Title: Cupriavidus metallidurans fadA, Acetyl-CoA C-acyltransferase

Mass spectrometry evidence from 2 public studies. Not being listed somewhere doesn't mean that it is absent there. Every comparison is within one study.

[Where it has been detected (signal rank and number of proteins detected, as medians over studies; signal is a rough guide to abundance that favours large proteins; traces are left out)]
• cultured cells	rank 640 of 1900 (2 studies, 600 to 670)

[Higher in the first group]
• Cupriavidus metallidurans CH34 cells in mineral water | copper ions (2 days) vs untreated | 3.5-fold (n=3)
• Cupriavidus metallidurans CH34 cells in mineral water | copper ions (3 days) vs untreated | 4.7-fold (n=3)
• Cupriavidus metallidurans CH34 cells in mineral water | copper ions (4 days) vs untreated | 3.6-fold (n=3)